Title: Flavin-containing monooxygenase FMO GS-OX4 (FMOGS-OX4) in Arabidopsis thaliana

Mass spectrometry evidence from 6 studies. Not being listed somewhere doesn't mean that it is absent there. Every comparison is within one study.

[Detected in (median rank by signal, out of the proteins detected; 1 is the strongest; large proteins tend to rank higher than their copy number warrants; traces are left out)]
  root	#1700 of 6200 (4 studies, 1500 to 3100)
  seedling	#3100 of 5800 (1 study)

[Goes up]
  300 mM mannitol vs control, 3 h — roots of Arabidopsis thaliana Col-0 seedlings — 3.1x (n=4)
  300 mM mannitol vs control, 6 h — roots of Arabidopsis thaliana Col-0 seedlings — 3x (n=4)
  300 mM mannitol vs control, 12 h — roots of Arabidopsis thaliana Col-0 seedlings — 2.5x (n=4)
  300 mM mannitol vs control, 24 h — roots of Arabidopsis thaliana Col-0 seedlings — 2.3x (n=4)
  nitrogen starvation vs control with nitrogen — Arabidopsis thaliana Col-0 plants — 2.5x (n=4)
  carbon starvation vs control with carbon, in atg5 knockout — Arabidopsis thaliana plants — 1.7x (n=4)
  nitrogen starvation vs control with nitrogen, in atg5 knockout — Arabidopsis thaliana plants — 3.9x (n=4)
  carbon starvation vs control with carbon, in atg7 knockout — Arabidopsis thaliana plants — 1.8x (n=4); this study has 3 more such comparisons

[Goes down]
  proUBQ10::sfGFP-MfnG (OMY-producing) vs wild type — roots of 14-day-old Arabidopsis thaliana seedlings grown on MS Gelzan plates — 2.4x (n=3)